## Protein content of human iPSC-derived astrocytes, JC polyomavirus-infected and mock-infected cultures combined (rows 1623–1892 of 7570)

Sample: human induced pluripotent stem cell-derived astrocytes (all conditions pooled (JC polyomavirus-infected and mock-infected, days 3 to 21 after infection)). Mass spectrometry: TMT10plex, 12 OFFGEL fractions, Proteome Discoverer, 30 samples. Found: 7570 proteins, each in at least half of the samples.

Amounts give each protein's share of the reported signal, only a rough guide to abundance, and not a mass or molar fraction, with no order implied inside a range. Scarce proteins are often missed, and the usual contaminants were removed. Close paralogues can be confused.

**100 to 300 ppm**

| Gene | Accession | Protein name |
| --- | --- | --- |
| AASS | Q9UDR5 | Alpha-aminoadipic semialdehyde synthase, mitochondrial |
| ADSS2 | P30520 | Adenylosuccinate synthetase isozyme 2 |
| AGK | Q53H12 | Acylglycerol kinase, mitochondrial |
| ARHGAP12 | Q8IWW6 | Rho GTPase-activating protein 12 |
| ARPC5L | Q9BPX5 | Actin-related protein 2/3 complex subunit 5-like protein |
| ARPIN | Q7Z6K5 | Arpin |
| ASMTL | O95671 | Probable bifunctional dTTP/UTP pyrophosphatase/methyltransferase protein |
| ATP5IF1 | Q9UII2 | ATPase inhibitor, mitochondrial |
| CAMK1D | Q8IU85 | Calcium/calmodulin-dependent protein kinase type 1D |
| CAPZA1 | P52907 | F-actin-capping protein subunit alpha-1 |
| CASK | O14936 | Peripheral plasma membrane protein CASK |
| CHMP1A | Q9HD42 | Charged multivesicular body protein 1a |
| CPSF6 | F8WJN3 | Cleavage and polyadenylation specificity factor subunit 6 |
| CTNNBL1 | Q8WYA6 | Beta-catenin-like protein 1 |
| CYB5R1 | Q9UHQ9 | NADH-cytochrome b5 reductase 1 |
| DDX59 | Q5T1V6 | Probable ATP-dependent RNA helicase DDX59 |
| DGKA | P23743 | Diacylglycerol kinase alpha |
| DLG1 | A0A590UJ08 | Disks large homolog 1 |
| DNAJB11 | Q9UBS4 | DnaJ homolog subfamily B member 11 |
| DNMT1 | P26358 | DNA (cytosine-5)-methyltransferase 1 |
| EMC1 | Q8N766 | ER membrane protein complex subunit 1 |
| FAM114A2 | Q9NRY5 | Protein FAM114A2 |
| FKBP15 | Q5T1M5 | FK506-binding protein 15 |
| FRMD5 | Q7Z6J6 | FERM domain-containing protein 5 |
| FTSJ3 | Q8IY81 | pre-rRNA 2'-O-ribose RNA methyltransferase FTSJ3 |
| GET3 | O43681 | ATPase GET3 |
| GM2A | P17900 | Ganglioside GM2 activator |
| GNA11 | P29992 | Guanine nucleotide-binding protein subunit alpha-11 |
| GNPDA1 | P46926 | Glucosamine-6-phosphate deaminase 1 |
| GRIA1 | P42261 | Glutamate receptor 1 |
| GSR | P00390 | Glutathione reductase, mitochondrial |
| KHDRBS3 | O75525 | KH domain-containing, RNA-binding, signal transduction-associated protein 3 |
| KIF11 | P52732 | Kinesin-like protein KIF11 |
| LAMA2 | P24043 | Laminin subunit alpha-2 |
| LIG3 | P49916 | DNA ligase 3 |
| LPCAT1 | Q8NF37 | Lysophosphatidylcholine acyltransferase 1 |
| MTAP | Q13126 | S-methyl-5'-thioadenosine phosphorylase |
| MYBBP1A | Q9BQG0 | Myb-binding protein 1A |
| NAT10 | Q9H0A0 | RNA cytidine acetyltransferase |
| NOVA2 | A0A6Q8PFC2 | Neuro-oncological ventral antigen 2 |
| OAT | P04181 | Ornithine aminotransferase, mitochondrial |
| PAM | P19021 | Peptidyl-glycine alpha-amidating monooxygenase |
| PES1 | B5MCF9 | Pescadillo homolog |
| PML | P29590 | Protein PML |
| PNPO | J3QQZ9 | Pyridoxal 5'-phosphate synthase |
| PPAT | Q06203 | Amidophosphoribosyltransferase |
| PPIG | E9PG73 | Peptidyl-prolyl cis-trans isomerase G |
| PPIL1 | Q9Y3C6 | Peptidyl-prolyl cis-trans isomerase-like 1 |
| PPP1R9A | Q9ULJ8 | Neurabin-1 |
| PPP1R9B | Q96SB3 | Neurabin-2 |
| PSMB2 | P49721 | Proteasome subunit beta type-2 |
| PTTG1IP | P53801 | Pituitary tumor-transforming gene 1 protein-interacting protein |
| RABEP1 | Q15276 | Rab GTPase-binding effector protein 1 |
| RPL19 | P84098 | Large ribosomal subunit protein eL19 |
| RPL37 | P61927 | Large ribosomal subunit protein eL37 |
| RPS14 | A0A2R8Y811 | 40S ribosomal protein S14 |
| SAMHD1 | Q9Y3Z3 | Deoxynucleoside triphosphate triphosphohydrolase SAMHD1 |
| SCYL2 | Q6P3W7 | SCY1-like protein 2 |
| SEC63 | Q9UGP8 | Translocation protein SEC63 homolog |
| SEL1L | Q9UBV2 | Protein sel-1 homolog 1 |
| SMARCC1 | Q92922 | SWI/SNF complex subunit SMARCC1 |
| SORD | Q00796 | Sorbitol dehydrogenase |
| SOX2 | P48431 | Transcription factor SOX-2 |
| STAMBP | O95630 | STAM-binding protein |
| STOM | P27105 | Stomatin |
| SUPT5H | O00267 | Transcription elongation factor SPT5 |
| TM9SF4 | A0A0C4DFM1 | Transmembrane 9 superfamily member |
| TMX1 | Q9H3N1 | Thioredoxin-related transmembrane protein 1 |
| TRA2B | P62995 | Transformer-2 protein homolog beta |
| TRIP11 | Q15643 | Thyroid receptor-interacting protein 11 |
| USP14 | P54578 | Ubiquitin carboxyl-terminal hydrolase 14 |
| VPS16 | Q9H269 | Vacuolar protein sorting-associated protein 16 homolog |
| WASHC4 | Q2M389 | WASH complex subunit 4 |
| WDFY1 | Q8IWB7 | WD repeat and FYVE domain-containing protein 1 |
| YES1 | J3QRU1 | Tyrosine-protein kinase |

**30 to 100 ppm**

| Gene | Accession | Protein |
| --- | --- | --- |
| A0A096LPI6 | A0A096LPI6 | Utp12 domain-containing protein |
| AAMDC | E9PNP3 | Mth938 domain-containing protein |
| ABI1 | Q8IZP0 | Abl interactor 1 |
| ABR | Q12979 | Active breakpoint cluster region-related protein |
| ACO1 | P21399 | Cytoplasmic aconitate hydratase |
| ACTL6A | O96019 | Actin-like protein 6A |
| ACTR10 | Q9NZ32 | Actin-related protein 10 |
| ADA | P00813 | Adenosine deaminase |
| ADNP | Q9H2P0 | Activity-dependent neuroprotector homeobox protein |
| AGL | P35573 | Glycogen debranching enzyme |
| AIFM1 | O95831 | Apoptosis-inducing factor 1, mitochondrial |
| AIMP2 | Q13155 | Aminoacyl tRNA synthase complex-interacting multifunctional protein 2 |
| AKT1 | P31749 | RAC-alpha serine/threonine-protein kinase |
| ALDH3A2 | P51648 | Aldehyde dehydrogenase family 3 member A2 |
| ARFGAP2 | Q8N6H7 | ADP-ribosylation factor GTPase-activating protein 2 |
| ARFIP1 | P53367 | Arfaptin-1 |
| ARHGEF1 | Q92888 | Rho guanine nucleotide exchange factor 1 |
| ARHGEF12 | Q9NZN5 | Rho guanine nucleotide exchange factor 12 |
| ARMT1 | Q9H993 | Damage-control phosphatase ARMT1 |
| ASPH | Q12797 | Aspartyl/asparaginyl beta-hydroxylase |
| ATAD1 | Q8NBU5 | Outer mitochondrial transmembrane helix translocase |
| ATP6V0A1 | Q93050 | V-type proton ATPase 116 kDa subunit a 1 |
| ATP6V0D1 | F5GYQ1 | V-type proton ATPase subunit |
| ATP6V1D | Q9Y5K8 | V-type proton ATPase subunit D |
| ATRX | P46100 | Transcriptional regulator ATRX |
| AZGP1 | P25311 | Zinc-alpha-2-glycoprotein |
| BAG6 | A0A024RCR6 | BCL2-associated athanogene 6 |
| C16orf62 | E7EWW0 | VPS35 endosomal protein-sorting factor-like |
| CARMIL1 | Q5VZK9 | F-actin-uncapping protein LRRC16A |
| CCDC6 | Q16204 | Coiled-coil domain-containing protein 6 |
| CD34 | P28906 | Hematopoietic progenitor cell antigen CD34 |
| CDH11 | P55287 | Cadherin-11 |
| CELF1 | G5EA30 | CUG triplet repeat, RNA binding protein 1, isoform CRA_c |
| CELF2 | E9PC62 | CUGBP Elav-like family member 2 |
| CETN2 | P41208 | Centrin-2 |
| CHMP2A | O43633 | Charged multivesicular body protein 2a |
| CHMP5 | Q9NZZ3 | Charged multivesicular body protein 5 |
| CLCC1 | Q96S66 | Chloride channel CLIC-like protein 1 |
| CNPY3 | Q9BT09 | Protein canopy homolog 3 |
| CPT1A | P50416 | Carnitine O-palmitoyltransferase 1, liver isoform |
| CSNK1A1 | P48729 | Casein kinase I isoform alpha |
| CSNK2A2 | P19784 | Casein kinase II subunit alpha' |
| DAG1 | Q14118 | Dystroglycan 1 |
| DDX24 | Q9GZR7 | ATP-dependent RNA helicase DDX24 |
| DDX27 | Q96GQ7 | Probable ATP-dependent RNA helicase DDX27 |
| DERA | Q9Y315 | Deoxyribose-phosphate aldolase |
| DIS3 | Q9Y2L1 | Exosome complex exonuclease RRP44 |
| DNAJC5 | Q9H3Z4 | DnaJ homolog subfamily C member 5 |
| DNASE2 | O00115 | Deoxyribonuclease-2-alpha |
| DPM1 | H0Y368 | Dolichol-phosphate mannosyltransferase subunit 1 |
| DUT | A0A0C4DGL3 | Deoxyuridine 5'-triphosphate nucleotidohydrolase |
| ECI1 | P42126 | Enoyl-CoA delta isomerase 1, mitochondrial |
| EEF1E1 | O43324 | Eukaryotic translation elongation factor 1 epsilon-1 |
| EGFR | P00533 | Epidermal growth factor receptor |
| EHD2 | Q9NZN4 | EH domain-containing protein 2 |
| EXOC1 | Q9NV70 | Exocyst complex component 1 |
| FABP3 | P05413 | Fatty acid-binding protein, heart |
| FHL2 | Q14192 | Four and a half LIM domains protein 2 |
| FILIP1L | Q4L180 | Filamin A-interacting protein 1-like |
| FOXK1 | P85037 | Forkhead box protein K1 |
| FRYL | O94915 | Protein furry homolog-like |
| FTO | Q9C0B1 | Alpha-ketoglutarate-dependent dioxygenase FTO |
| GABARAPL2 | P60520 | Gamma-aminobutyric acid receptor-associated protein-like 2 |
| GALK1 | P51570 | Galactokinase |
| GIT2 | Q14161 | ARF GTPase-activating protein GIT2 |
| GLB1 | P16278 | Beta-galactosidase |
| GNA13 | Q14344 | Guanine nucleotide-binding protein subunit alpha-13 |
| GNB2 | P62879 | Guanine nucleotide-binding protein G(I)/G(S)/G(T) subunit beta-2 |
| GNL1 | P36915 | Guanine nucleotide-binding protein-like 1 |
| GNL3 | Q9BVP2 | Guanine nucleotide-binding protein-like 3 |
| GORASP2 | Q9H8Y8 | Golgi reassembly-stacking protein 2 |
| GRIPAP1 | Q4V328 | GRIP1-associated protein 1 |
| GTF2F2 | P13984 | General transcription factor IIF subunit 2 |
| GTPBP4 | Q9BZE4 | GTP-binding protein 4 |
| GUK1 | Q16774 | Guanylate kinase |
| H2AC20 | Q16777 | Histone H2A type 2-C |
| HMGN4 | O00479 | High mobility group nucleosome-binding domain-containing protein 4 |
| HNRNPH1 | P31943 | Heterogeneous nuclear ribonucleoprotein H |
| HPRT1 | P00492 | Hypoxanthine-guanine phosphoribosyltransferase |
| HSPA2 | P54652 | Heat shock-related 70 kDa protein 2 |
| IGFBP5 | P24593 | Insulin-like growth factor-binding protein 5 |
| IK | Q13123 | Protein Red |
| IRF2BPL | Q9H1B7 | Probable E3 ubiquitin-protein ligase IRF2BPL |
| ISG15 | P05161 | Ubiquitin-like protein ISG15 |
| KDM3B | Q7LBC6 | Lysine-specific demethylase 3B |
| KIDINS220 | Q9ULH0 | Kinase D-interacting substrate of 220 kDa |
| KIF5A | Q12840 | Kinesin heavy chain isoform 5A |
| L1CAM | P32004 | Neural cell adhesion molecule L1 |
| LAMA5 | O15230 | Laminin subunit alpha-5 |
| LANCL1 | O43813 | Glutathione S-transferase LANCL1 |
| LDLR | J3KMZ9 | Low-density lipoprotein receptor |
| LIPA | A0A0A0MT32 | Lysosomal acid lipase/cholesteryl ester hydrolase |
| MAD1L1 | Q9Y6D9 | Mitotic spindle assembly checkpoint protein MAD1 |
| MAP2K1 | Q02750 | Dual specificity mitogen-activated protein kinase kinase 1 |
| MAPRE2 | Q15555 | Microtubule-associated protein RP/EB family member 2 |
| MAPRE3 | Q9UPY8 | Microtubule-associated protein RP/EB family member 3 |
| MAT2B | Q9NZL9 | Methionine adenosyltransferase 2 subunit beta |
| MCCC2 | Q9HCC0 | Methylcrotonoyl-CoA carboxylase beta chain, mitochondrial |
| METAP2 | F8VQZ7 | Methionine aminopeptidase 2 |
| MPRIP | A0A494BZV2 | Myosin phosphatase Rho-interacting protein |
| MTHFD1L | A0A087WVM4 | Formyltetrahydrofolate synthetase |
| MVD | P53602 | Diphosphomevalonate decarboxylase |
| MVK | F5H8H2 | Mevalonate kinase |
| MYL12B | O14950 | Myosin regulatory light chain 12B |
| NACA | E9PAV3 | Nascent polypeptide-associated complex subunit alpha, muscle-specific form |
| NAV1 | A0A0A0MRJ3 | Neuron navigator 1 |
| NBAS | A2RRP1 | NBAS subunit of NRZ tethering complex |
| NCBP1 | Q09161 | Nuclear cap-binding protein subunit 1 |
| NCLN | Q969V3 | BOS complex subunit NCLN |
| NDUFS3 | O75489 | NADH dehydrogenase [ubiquinone] iron-sulfur protein 3, mitochondrial |
| NECTIN2 | Q92692 | Nectin-2 |
| NEMF | O60524 | Ribosome quality control complex subunit NEMF |
| NMD3 | Q96D46 | 60S ribosomal export protein NMD3 |
| NOC3L | Q8WTT2 | Nucleolar complex protein 3 homolog |
| NRBP1 | Q9UHY1 | Nuclear receptor-binding protein |
| NTN1 | O95631 | Netrin-1 |
| NUDT5 | A6NFX8 | ADP-sugar pyrophosphatase |
| NUFIP2 | Q7Z417 | FMR1-interacting protein NUFIP2 |
| NUP107 | P57740 | Nuclear pore complex protein Nup107 |
| NUP155 | O75694 | Nuclear pore complex protein Nup155 |
| NUP210 | Q8TEM1 | Nuclear pore membrane glycoprotein 210 |
| NUP50 | Q9UKX7 | Nuclear pore complex protein Nup50 |
| NUP54 | Q7Z3B4 | Nucleoporin p54 |
| OSBPL3 | Q9H4L5 | Oxysterol-binding protein-related protein 3 |
| PARP14 | Q460N5 | Protein mono-ADP-ribosyltransferase PARP14 |
| PBK | Q96KB5 | Lymphokine-activated killer T-cell-originated protein kinase |
| PCK2 | Q16822 | Phosphoenolpyruvate carboxykinase [GTP], mitochondrial |
| PEF1 | Q9UBV8 | Peflin |
| PLCD1 | P51178 | 1-phosphatidylinositol 4,5-bisphosphate phosphodiesterase delta-1 |
| POFUT2 | Q9Y2G5 | GDP-fucose protein O-fucosyltransferase 2 |
| PPP2CB | P62714 | Serine/threonine-protein phosphatase 2A catalytic subunit beta isoform |
| PPP2R5E | Q16537 | Serine/threonine-protein phosphatase 2A 56 kDa regulatory subunit epsilon isoform |
| PPP3CA | Q08209 | Protein phosphatase 3 catalytic subunit alpha |
| PPP6R3 | H7BXH2 | Serine/threonine-protein phosphatase 6 regulatory subunit 3 |
| PRKAR1A | P10644 | cAMP-dependent protein kinase type I-alpha regulatory subunit |
| PRPF31 | E7EVX8 | Pre-mRNA-processing factor 31 |
| PRPF4 | O43172 | U4/U6 small nuclear ribonucleoprotein Prp4 |
| PSMD7 | P51665 | 26S proteasome non-ATPase regulatory subunit 7 |
| PSME3 | K9J957 | Proteasome activator complex subunit 3 |
| PSMF1 | Q5QPM7 | Proteasome inhibitor PI31 subunit |
| RAB3GAP1 | Q15042 | Rab3 GTPase-activating protein catalytic subunit |
| RALA | P11233 | Ras-related protein Ral-A |
| RAP1B | P61224 | Ras-related protein Rap-1b |
| RBM3 | P98179 | RNA-binding protein 3 |
| RBM39 | Q14498 | RNA-binding protein 39 |
| RPS27 | P42677 | Small ribosomal subunit protein eS27 |
| S100A16 | Q96FQ6 | Protein S100-A16 |
| SAMM50 | Q9Y512 | Sorting and assembly machinery component 50 homolog |
| SART1 | O43290 | U4/U6.U5 tri-snRNP-associated protein 1 |
| SCAMP3 | O14828 | Secretory carrier-associated membrane protein 3 |
| SCCPDH | Q8NBX0 | Saccharopine dehydrogenase-like oxidoreductase |
| SCYL1 | Q96KG9 | N-terminal kinase-like protein |
| SDCBP | G5EA09 | Syndecan binding protein (Syntenin), isoform CRA_a |
| SEC23B | Q15437 | Protein transport protein Sec23B |
| SFXN1 | Q9H9B4 | Sideroflexin-1 |
| SFXN5 | Q8TD22 | Sideroflexin-5 |
| SLC12A4 | Q9UP95 | Solute carrier family 12 member 4 |
| SLC25A11 | Q02978 | Mitochondrial 2-oxoglutarate/malate carrier protein |
| SLC25A24 | Q6NUK1 | Mitochondrial adenyl nucleotide antiporter SLC25A24 |
| SLTM | Q9NWH9 | SAFB-like transcription modulator |
| SNRNP40 | Q96DI7 | U5 small nuclear ribonucleoprotein 40 kDa protein |
| SNRPB2 | P08579 | U2 small nuclear ribonucleoprotein B'' |
| SNX5 | Q9Y5X3 | Sorting nexin-5 |
| SNX9 | Q9Y5X1 | Sorting nexin-9 |
| SPART | Q8N0X7 | Spartin |
| SRSF7 | Q16629 | Serine/arginine-rich splicing factor 7 |
| SRSF9 | Q13242 | Serine/arginine-rich splicing factor 9 |
| SSR1 | P43307 | Translocon-associated protein subunit alpha |
| SSR3 | C9JA28 | Signal sequence receptor subunit gamma |
| STRN4 | Q9NRL3 | Striatin-4 |
| STX12 | Q86Y82 | Syntaxin-12 |
| STXBP1 | P61764 | Syntaxin-binding protein 1 |
| SUMO1 | P63165 | Small ubiquitin-related modifier 1 |
| SYAP1 | Q96A49 | Synapse-associated protein 1 |
| TAP1 | Q03518 | Antigen peptide transporter 1 |
| TBC1D9B | Q66K14 | TBC1 domain family member 9B |
| TGFB1I1 | O43294 | Transforming growth factor beta-1-induced transcript 1 protein |
| TGFB2 | P61812 | Transforming growth factor beta-2 proprotein |
| THUMPD1 | Q9NXG2 | THUMP domain-containing protein 1 |
| TM9SF3 | Q9HD45 | Transmembrane 9 superfamily member 3 |
| TNIK | Q9UKE5 | TRAF2 and NCK-interacting protein kinase |
| TNPO3 | Q9Y5L0 | Transportin-3 |
| TOLLIP | Q9H0E2 | Toll-interacting protein |
| TXNDC17 | Q9BRA2 | Thioredoxin domain-containing protein 17 |
| TXNL1 | O43396 | Thioredoxin-like protein 1 |
| UBE2O | Q9C0C9 | (E3-independent) E2 ubiquitin-conjugating enzyme |
| USP15 | Q9Y4E8 | Ubiquitin carboxyl-terminal hydrolase 15 |
| VAC14 | Q08AM6 | Protein VAC14 homolog |
| VPS28 | Q9UK41 | Vacuolar protein sorting-associated protein 28 homolog |
| VPS45 | Q9NRW7 | Vacuolar protein sorting-associated protein 45 |
| WDR44 | Q5JSH3 | WD repeat-containing protein 44 |
| WFS1 | A0A669KAX3 | Wolframin |
| YTHDF3 | Q7Z739 | YTH domain-containing family protein 3 |
| ZNF207 | X6R4W8 | BUB3-interacting and GLEBS motif-containing protein ZNF207 |
| ZNF326 | Q5BKZ1 | DBIRD complex subunit ZNF326 |